Title: Danio rerio trrap Transformation/transcription domain-associated protein

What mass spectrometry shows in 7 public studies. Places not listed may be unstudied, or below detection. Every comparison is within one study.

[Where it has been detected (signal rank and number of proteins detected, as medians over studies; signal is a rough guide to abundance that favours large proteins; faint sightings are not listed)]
retina	#420 of 1300 (1 study)
gastrointestinal tract	#510 of 1700 (1 study)
embryo	#1400 of 7700 (1 study)
sperm	#1700 of 4700 (1 study)
larva	#2200 of 6000 (1 study)
larval trunk	#2900 of 6800 (1 study)
PAC2 cells	#4200 of 6400 (1 study)